# Caenorhabditis elegans clpp-1 (ATP-dependent Clp protease proteolytic subunit 1, mitochondrial)

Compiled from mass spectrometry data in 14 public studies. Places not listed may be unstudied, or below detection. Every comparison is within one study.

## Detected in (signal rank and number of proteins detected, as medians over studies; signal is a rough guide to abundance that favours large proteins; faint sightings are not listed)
- young adult [no. 1800 of 4900 (1 study)]
- whole organism [no. 2100 of 4500 (3 studies, 1300 to 2200)]
- whole animal [no. 2400 of 4700 (2 studies, 1700 to 3000)]
- gonad [no. 1900 of 2700 (1 study)]
- whole body [no. 2800 of 5200 (6 studies, 1900 to 3300)]
- L4 larva [no. 3500 of 6000 (1 study)]

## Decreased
- day 6 vs day 0, wild type [insoluble protein aggregates from Caenorhabditis elegans]: 2-fold (n=3)